# LDBPK_200900, Transcription elongation factor 1 domain-containing protein in Leishmania donovani

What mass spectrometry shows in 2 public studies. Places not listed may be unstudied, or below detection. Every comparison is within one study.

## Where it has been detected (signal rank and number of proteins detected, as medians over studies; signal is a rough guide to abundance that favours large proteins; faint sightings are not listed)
* axenic amastigotes | rank 260 of 2500 (1 study)

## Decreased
* 48 h putrescine starvation vs putrescine-supplemented 0 h [Leishmania donovani ornithine decarboxylase deletion (del-odc) promastigotes]: 1.4-fold (n=3)
* 48 h spermidine starvation vs spermidine-supplemented 0 h [Leishmania donovani spermidine synthase deletion (del-spdsyn) promastigotes]: 1.5-fold (n=3)